**At4g26550 Vesicle transport protein, Arabidopsis thaliana**

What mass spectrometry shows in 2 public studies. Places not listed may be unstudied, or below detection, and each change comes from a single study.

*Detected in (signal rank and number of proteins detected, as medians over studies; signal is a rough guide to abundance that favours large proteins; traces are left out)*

• seed  rank 3300 of 7800 (1 study)

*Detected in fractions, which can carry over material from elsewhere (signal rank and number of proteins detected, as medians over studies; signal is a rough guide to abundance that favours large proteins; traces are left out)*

• seed, monosomes  rank 920 of 6300 (1 study)
• seed, polysomes  rank 1000 of 5300 (1 study)

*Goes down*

• imbibed (48 h) vs after-ripened seeds, monosomal fraction — seeds of Arabidopsis thaliana accession Col-0 — 3.3x (n=3)
• imbibed (48 h) vs after-ripened seeds, monosomal fraction — seeds of Arabidopsis thaliana accession Cvi-0 — 2.6x (n=3)